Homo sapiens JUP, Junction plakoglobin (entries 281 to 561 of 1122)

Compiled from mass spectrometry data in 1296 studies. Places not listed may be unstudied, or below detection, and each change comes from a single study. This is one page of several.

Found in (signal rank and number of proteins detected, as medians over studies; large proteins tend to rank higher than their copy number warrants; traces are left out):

giant cell tumor of bone cells	#930 of 7000 (1 study)
meningioma	#450 of 1600 (2 studies, 160 to 740)
intrahepatic cholangiocarcinoma cell lines	#580 of 2700 (1 study)
CuFi-5 cells	#690 of 3700 (1 study)
metastatic pancreatic ductal adenocarcinoma tumor	#950 of 7000 (1 study)
pancreatic neuroendocrine neoplasm	#960 of 7000 (1 study)
thoracic aorta	#960 of 6800 (1 study)
VL-17A cells	#910 of 6100 (1 study)
WaGa cells (Homo sapiens with Merkel cell polyomavirus)	#750 of 4200 (1 study)
liver endothelial cells	#1100 of 8400 (1 study)
type 2 skeletal muscle fibers	#510 of 1900 (1 study)
induced pluripotent stem cells	#980 of 7000 (20 studies, middle half 800 to 1200)
lentoid bodies	#1100 of 8700 (1 study)
breast	#600 of 2600 (5 studies, 240 to 2000)
lung endothelial cells	#1100 of 8500 (1 study)
Huh7 cells	#990 of 7000 (12 studies, middle half 680 to 1300)
HCT-15 cells	#910 of 5900 (2 studies, 330 to 1500)
aortic endothelial cells	#930 of 6100 (2 studies, 340 to 1500)
dermal microvascular endothelial cells	#970 of 6700 (2 studies, 560 to 1400)
outer annulus fibrosus	#460 of 1500 (1 study)
HFE145 cells	#580 of 2400 (1 study)
cultured cancer cells	#1100 of 8300 (1 study)
iPSC-derived podocytes	#700 of 3400 (1 study)
OKF6/TERT1 cells	#780 of 4100 (1 study)
293T cells	#880 of 5400 (2 studies, 720 to 1000)
MRC-5 cells	#930 of 5900 (1 study)
nasal mucosa	#770 of 4000 (1 study)
astrocytes (Homo sapiens with Severe acute respiratory syndrome coronavirus 2)	#920 of 5600 (1 study)
HUVEC	#970 of 6000 (7 studies, 640 to 1700)
A549-ACE2 cells (Homo sapiens with Severe acute respiratory syndrome-related coronavirus)	#950 of 5700 (1 study)
brain endothelial cells	#1200 of 8500 (1 study)
A549-ACE2 cells	#960 of 5700 (3 studies, 890 to 2000)
Caki-2 cells	#730 of 3300 (1 study)
lung airway cells	#490 of 1500 (1 study)
hTERT RPE-1 cells	#1100 of 7100 (3 studies, 1000 to 1300)
RT-112 cells	#650 of 2600 (2 studies, 100 to 1200)
blood plasma	#290 of 500 (4 studies, 180 to 680)
blastocyst	#970 of 5800 (1 study)
ocular surface	#510 of 1600 (1 study)
kidney endothelial cells	#1200 of 8500 (1 study)
choroid plexus organoids	#1000 of 6300 (1 study)
HCC38 cells	#400 of 960 (1 study)
NCI-H1650 cells	#750 of 3300 (1 study)
VCaP cells	#1100 of 7100 (1 study)
HUVEC-CS cells	#1000 of 5900 (1 study)
COR-L24 cells	#1200 of 8500 (1 study)
decidua	#570 of 1900 (1 study)
BT-549 cells	#1000 of 5900 (4 studies, 900 to 1400)
bladder cancer cell lines	#930 of 4900 (1 study)
cytotrophoblast progenitor cells	#720 of 2900 (1 study)
lung	#770 of 3400 (9 studies, middle half 680 to 1300)
kidney tubules	#940 of 5000 (1 study)
neuroblastoma cells	#650 of 2300 (2 studies, 450 to 840)
uterosacral ligament	#400 of 870 (1 study)
SW480 cells	#1100 of 6500 (9 studies, middle half 790 to 1800)
BT-20 cells	#1100 of 6000 (2 studies, 400 to 1700)
temporal lobe	#840 of 3800 (1 study)
intestine	#660 of 2400 (2 studies, 330 to 1000)
trophectoderm-like cells	#1300 of 8600 (1 study)
KM12SM cells	#1100 of 6700 (1 study)
lung adenocarcinoma cells	#1200 of 7100 (2 studies, 210 to 2100)
blood platelets	#760 of 3000 (2 studies, 670 to 840)
hepatocytes	#830 of 3500 (7 studies, 390 to 1100)
colon cancer cells	#1100 of 6100 (1 study)
HepAD38 cells	#930 of 4400 (1 study)
retinal pigment epithelium	#1200 of 7100 (1 study)
HepG2 cells	#1100 of 6000 (20 studies, middle half 720 to 1500)
AGS cells	#1000 of 5300 (3 studies, 650 to 1100)
stem cell-derived islets	#970 of 4700 (1 study)
SNU-423 cells	#1200 of 6600 (1 study)
occipital cortex	#890 of 3800 (1 study)
iPSC-derived neural cells	#1300 of 8300 (1 study)
Flp-In T-REx 293 cells	#1300 of 8300 (1 study)
H1975 cells	#800 of 3000 (1 study)
tear fluid	#800 of 3000 (5 studies, 400 to 1300)
cortical plate	#740 of 2600 (1 study)
NIH:OVCAR-3 cells	#1000 of 4900 (1 study)
white matter	#750 of 2600 (3 studies, 600 to 2200)
RPTEC/TERT1 cells	#850 of 3300 (2 studies, 760 to 950)
A1847 cells	#990 of 4400 (1 study)
RPE1 cells	#830 of 3000 (5 studies, 300 to 2100)
22Rv1 cells	#1100 of 5100 (8 studies, middle half 740 to 1200)
tear fluid and conjunctival cells	#500 of 1100 (1 study)
granulosa cells	#960 of 4000 (4 studies, 410 to 1800)
A549-ACE2 cells (Homo sapiens with Severe acute respiratory syndrome coronavirus 2)	#1100 of 5700 (3 studies, 950 to 1900)
brain microvascular endothelial cells	#1100 of 4900 (5 studies, 820 to 2700)
thyroid gland	#960 of 4000 (3 studies, 920 to 1100)
kidney	#880 of 3200 (7 studies, 350 to 1200)
amniotic fluid cells	#660 of 1800 (3 studies, 150 to 670)
MDA-MB-231-LM2 cells	#1200 of 5600 (1 study)
HCC1937 cells	#1000 of 4100 (1 study)
EBC-1 cells	#1100 of 5000 (2 studies, 880 to 1300)
endometrium	#990 of 4000 (1 study)
brain	#1000 of 4300 (2 studies, 870 to 1200)
alveolar type 2 epithelial cells	#800 of 2600 (1 study)
parietal cortex	#960 of 3700 (1 study)
ovarian clear cell carcinoma cells	#1300 of 6100 (1 study)
cervical squamous cell carcinoma cells	#1300 of 6300 (1 study)
Huh7 cells (Homo sapiens with Dengue virus)	#690 of 1800 (1 study)
MRC-5 cells (Homo sapiens with Simian adenovirus Y25 with Severe acute respiratory syndrome coronavirus 2)	#1300 of 5900 (1 study)
SW620 cells	#1200 of 5000 (6 studies, 610 to 2300)
OVCAR-8 cells	#1300 of 6000 (3 studies, 1200 to 1400)
ECRF24 cells	#950 of 3300 (1 study)
bronchoalveolar lavage fluid	#730 of 2000 (3 studies, 380 to 1700)
liver	#1100 of 4700 (20 studies, middle half 910 to 1500)
mural thrombus	#690 of 1700 (1 study)
U251 cells	#1000 of 3600 (1 study)
Huh7 cells (Homo sapiens with SARS coronavirus)	#1300 of 6500 (1 study)
medulla oblongata	#920 of 2900 (1 study)
epithelial cells	#920 of 2900 (1 study)
ChiPS4 cells	#1100 of 3900 (1 study)
coronary artery endothelial cells	#1100 of 3900 (4 studies, 290 to 2500)
hepatocyte spheroids	#990 of 3200 (3 studies, 720 to 1200)
urinary bladder	#980 of 3100 (2 studies, 830 to 1100)
iPS cells	#1100 of 3800 (4 studies, 780 to 1500)
Huh7 cells (Homo sapiens with Poliovirus)	#750 of 1800 (1 study)
skin fibroblasts	#1200 of 4400 (5 studies, 340 to 4300)
HK-2 cells (Homo sapiens with Severe acute respiratory syndrome coronavirus 2)	#1200 of 4300 (1 study)
DU145 cells	#1400 of 6200 (2 studies, 830 to 2000)
CHP-212 cells	#790 of 1900 (1 study)
intracellular in epithelial cells (Pseudomonas aeruginosa with Homo sapiens)	#1200 of 4200 (1 study)
C3A cells	#1100 of 3400 (1 study)
stem cell-derived cerebral organoids	#1400 of 5600 (1 study)
induced neurons	#1300 of 5400 (4 studies, 770 to 2000)
NCI-H660 cells	#1800 of 9500 (1 study)
T-REx-293 cells	#1600 of 7100 (2 studies, 1100 to 2000)
bone marrow	#820 of 1900 (1 study)
kidney organoids	#1200 of 3800 (2 studies, 780 to 1500)
pancreas	#1100 of 3600 (6 studies, 410 to 1500)
RMG-1 cells	#940 of 2500 (1 study)
CaOV3 cells	#1300 of 5000 (1 study)
NCI-H838 cells	#1100 of 3100 (1 study)
JHOC-5 cells	#1600 of 6900 (2 studies, 790 to 2300)
2102Ep cells	#1100 of 3200 (1 study)
visceral adipose tissue	#900 of 2300 (1 study)
D283 Med cells	#1900 of 9600 (1 study)
QBI-293 cells	#1600 of 7000 (1 study)
pericytes (Homo sapiens with Human immunodeficiency virus 1 with Severe acute respiratory syndrome coronavirus 2)	#1600 of 6500 (1 study)
Caki-1 cells	#1100 of 3400 (1 study)
SK-OV-3 cells	#1300 of 4400 (4 studies, 470 to 3200)
WI-38 cells	#970 of 2500 (1 study)
cortical neurons	#900 of 2200 (1 study)
MDA-MB-415 cells	#1200 of 4000 (1 study)
ACHN cells	#1100 of 3400 (1 study)
umbilical vein endothelial cells	#1400 of 5400 (5 studies, 990 to 2000)
HK-2 cells	#1300 of 4600 (2 studies)
HAP1 cells	#1600 of 7000 (12 studies, middle half 1300 to 2100)
HEK293 cells	#1500 of 6000 (44 studies, middle half 1200 to 2100)
Flp-In 293 cells	#1700 of 7700 (1 study)
PNT1A cells	#1400 of 5300 (1 study)
KM12C cells	#1600 of 6800 (1 study)
Huh7 cells (Homo sapiens with MERS coronavirus)	#1700 of 6900 (1 study)
KURAMOCHI cells	#1400 of 5100 (1 study)
nasal secretions	#750 of 1400 (1 study)
SK-BR-3 cells	#1500 of 5600 (3 studies, 390 to 2500)
A-498 cells	#1500 of 5300 (2 studies, 1300 to 1700)
ovary	#1200 of 3600 (2 studies)
ERα-CALUX cells	#1400 of 4700 (1 study)
BEAS-2B cells	#1400 of 4400 (2 studies, 510 to 2200)
bile	#920 of 2000 (2 studies, 810 to 1000)
PC-3 cells	#1600 of 6400 (9 studies, middle half 1300 to 2500)
MFM223 and MDA-MB-231 cells	#1700 of 6900 (1 study)
skeletal muscle	#950 of 2100 (7 studies, 610 to 2300)
glioblastoma stem cells	#1000 of 2500 (1 study)
SW480 and SW620 cells	#1200 of 3700 (1 study)
Huh7 cells (Homo sapiens with Zika virus)	#880 of 1800 (1 study)
municipal wastewater influent (microbial community with Homo sapiens)	#2000 of 9000 (1 study)
pericytes	#1700 of 6500 (1 study)
iPSC-derived astrocytes	#1700 of 6800 (4 studies, 1500 to 2400)
astrocytes	#1300 of 4000 (3 studies, 780 to 2500)
LM2 cells	#1800 of 7400 (1 study)
Merkel cell carcinoma xenograft tumor (Homo sapiens with Mus musculus)	#2200 of 11000 (1 study)
iPSC-derived midbrain progenitor cells	#1700 of 6700 (1 study)
pheochromocytoma cells	#1300 of 3600 (1 study)
pleura	#1600 of 5500 (1 study)
olfactory mucosa	#1200 of 3300 (1 study)
metastatic tumor	#980 of 2100 (1 study)
subcutaneous adipose tissue	#1300 of 3900 (3 studies, 800 to 2500)
cerebral organoids	#1600 of 5700 (8 studies, middle half 1300 to 2400)
frontal cortex	#1600 of 5300 (2 studies, 1100 to 2000)
LNCaP-abl cells	#940 of 1900 (1 study)
NBL-S cells	#1400 of 3900 (1 study)
HEK293T cells	#1600 of 5500 (39 studies, middle half 1200 to 2300)
upper respiratory tract swabs (Homo sapiens with Severe acute respiratory syndrome coronavirus 2)	#760 of 1200 (1 study)
carotid artery	#1000 of 2200 (1 study)
iPSC-derived astrocytes (Homo sapiens with JC polyomavirus)	#1900 of 7600 (1 study)
trophectoderm stem cells	#1200 of 3000 (1 study)
HLE-B3 cells	#1500 of 4600 (1 study)
intermediate monocytes	#1400 of 4100 (1 study)
pluripotent stem cell-derived neurons	#1400 of 4100 (1 study)
PeTa cells	#1400 of 3700 (1 study)
rectal cancer	#1400 of 4000 (1 study)
pericytes (Homo sapiens with Severe acute respiratory syndrome coronavirus 2)	#1800 of 6500 (1 study)
tumor interstitial fluid	#1100 of 2200 (1 study)
placenta	#910 of 1600 (3 studies, 580 to 1200)
foreskin fibroblasts	#1900 of 7200 (1 study)
iPSC-derived cardiomyocyte differentiation culture	#1500 of 4400 (1 study)
NT2-D1 cells	#1600 of 4800 (1 study)
medulloblastoma tumor	#2100 of 8300 (1 study)
T24 cells	#1500 of 4400 (4 studies, 1100 to 1700)
MCF7-TR cells	#840 of 1300 (1 study)
iPSC-derived neural stem cells (Homo sapiens with Zika virus)	#910 of 1500 (1 study)
K029A cells	#1900 of 6600 (1 study)
soleus muscle	#1600 of 4700 (2 studies, 710 to 2500)
iPSC-derived neurons	#1900 of 6800 (6 studies, 770 to 4000)
3D bone model	#1400 of 3300 (1 study)
midbrain organoids	#1900 of 6300 (1 study)
lung microvascular endothelial cells	#1600 of 4600 (1 study)
podocytes	#1200 of 2700 (2 studies)
LPS141 cells	#2000 of 6600 (1 study)
synovial membrane	#2000 of 7000 (1 study)
GAMG cells	#2000 of 7000 (2 studies, 1300 to 2800)
neural progenitor cells	#1900 of 5700 (5 studies, 980 to 4000)
hTERT-BJ-5ta fibroblasts	#1200 of 2300 (1 study)
Hs 766T cells	#1200 of 2400 (2 studies, 1000 to 1400)
mammary xenograft tumor (Homo sapiens with Mus musculus)	#2200 of 8100 (1 study)
MDA-MB-231 cells	#1700 of 4900 (26 studies, middle half 1100 to 2000)
OVSAHO cells	#1800 of 5000 (1 study)
DAOY cells	#1900 of 5900 (2 studies)
CHLA-266 cells	#1300 of 2700 (1 study)
HepaRG cells	#1200 of 2200 (1 study)
UPMM3 cells	#1400 of 3200 (1 study)
iPSC-derived neural stem cells	#980 of 1500 (1 study)
1411H cells	#1200 of 2100 (1 study)
iPSC-derived midbrain dopaminergic neurons	#2100 of 6800 (2 studies, 980 to 3200)
NCI-H1975 cells	#1900 of 5500 (2 studies, 430 to 3300)
teratoma	#1500 of 3400 (1 study)
SF188 cells	#1300 of 2800 (1 study)
MKL-1 cells (Homo sapiens with Merkel cell polyomavirus)	#1600 of 3900 (1 study)
adrenal gland	#2000 of 6300 (3 studies, 2000 to 3200)
thyroid	#1100 of 1900 (3 studies, 560 to 1200)
UPMM2 cells	#1400 of 3000 (1 study)
lymph node	#1200 of 2000 (1 study)
SNU-387 cells	#2100 of 6300 (2 studies, 1900 to 2200)
duodenum	#1000 of 1500 (1 study)
medulloblastoma	#2300 of 7700 (2 studies, 2100 to 2500)
SUM159PT cells	#2000 of 5600 (5 studies, 410 to 2300)
HFFF-TERT fibroblasts (Homo sapiens with human cytomegalovirus)	#2000 of 5800 (1 study)
iPSC-derived neural stem cells (Homo sapiens with Dengue virus)	#1000 of 1500 (1 study)
cerebral cortex	#2000 of 5600 (3 studies, 970 to 3300)
H1944 cells	#1400 of 2700 (1 study)
substantia nigra	#1900 of 5000 (2 studies, 1700 to 2100)
sperm	#1900 of 5000 (5 studies, 800 to 2900)
BE(2)-C cells	#2000 of 5400 (2 studies, 1700 to 2300)
neural stem cells	#2500 of 8400 (2 studies, 2400 to 2600)
HEK293 Flp-In cells	#2500 of 8400 (1 study)
MD55A3 cells	#2400 of 7700 (1 study)
monocytes	#1500 of 2800 (3 studies, 440 to 1900)
cardiac fibroblasts	#1600 of 3200 (2 studies, 1500 to 1600)
UPMD2 cells	#1600 of 3200 (1 study)
KGN cells	#1900 of 4600 (2 studies, 770 to 3000)
iPSC-derived neuronal cells	#2400 of 7600 (1 study)
pancreatic stellate cells	#1800 of 4200 (1 study)
retina	#1800 of 4100 (2 studies, 960 to 2600)
thrombus	#1300 of 2300 (1 study)
anus	#1400 of 2600 (1 study)
bone marrow plasma cells	#1800 of 3900 (1 study)
iPSC-derived retinal pigment epithelium	#2500 of 7600 (1 study)
cerebellum	#1800 of 3800 (2 studies, 1100 to 2400)
blood neutrophils	#1800 of 3800 (5 studies, 650 to 2500)
NLF cells	#1700 of 3600 (1 study)
primary hepatocytes	#2100 of 5400 (2 studies, 1900 to 2300)
seminal vesicle	#1200 of 1800 (1 study)
iPSC-derived dopaminergic neurons	#2700 of 8800 (1 study)
EA.hy926 cells	#2600 of 7900 (2 studies, 2500 to 2700)
U937 cells	#2100 of 5100 (2 studies, 1700 to 2500)
meninges	#1500 of 2800 (2 studies, 1200 to 1900)
SET-2 cells	#2300 of 5900 (1 study)
neural stem cell spheroids	#1500 of 2600 (1 study)
adipose tissue mast cells	#1600 of 3000 (1 study)
appendix	#1300 of 2000 (1 study)
IMR-90 cells	#2600 of 7500 (1 study)
T cells	#1900 of 4200 (4 studies, 60 to 2800)
Panc-1 cells	#2400 of 6600 (5 studies, 1200 to 4500)
coronary artery smooth muscle cells	#1800 of 3700 (2 studies, 1700 to 2000)
CD8+ CAR-T cells	#2500 of 6400 (1 study)
infrarenal aorta	#1500 of 2300 (1 study)
pluripotent stem cells	#2400 of 5600 (1 study)
TEX cells	#2600 of 6800 (1 study)
MEL202 R625G-DEG cells	#2800 of 7900 (1 study)
RD cells	#2800 of 7700 (2 studies, 2700 to 2900)